# SH3 domain-containing protein (CELE_Y44E3A.4) in Caenorhabditis elegans

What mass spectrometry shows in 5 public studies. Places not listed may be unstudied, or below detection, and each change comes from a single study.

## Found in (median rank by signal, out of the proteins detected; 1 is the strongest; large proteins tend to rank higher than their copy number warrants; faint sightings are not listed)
whole body [no. 2200 of 5100 (3 studies, 1700 to 2700)]
young adult [no. 2500 of 5400 (1 study)]
dauer larva [no. 2100 of 3100 (1 study)]

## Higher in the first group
whole adult C. elegans worms; day 5 vs day 1 of adulthood, wild type: 2.7-fold (n=4)
whole adult C. elegans worms; day 15 vs day 1 of adulthood, wild type: 2.1-fold (n=4)